## NXT2 – NTF2-related export protein 2, Gallus gallus [Q5ZLH0]

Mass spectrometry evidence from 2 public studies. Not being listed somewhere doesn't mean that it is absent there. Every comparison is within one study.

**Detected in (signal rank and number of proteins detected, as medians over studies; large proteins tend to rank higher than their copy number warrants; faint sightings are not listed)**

* DT40 cells [no. 4000 of 6100 (1 study)]

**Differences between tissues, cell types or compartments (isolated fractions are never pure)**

* migrasomes (collagen) vs cell body [Gallus gallus embryo cells]: 1.7-fold lower (n=3)
* migrasomes (trypsin) vs cell body [Gallus gallus embryo cells]: 1.6-fold lower (n=2)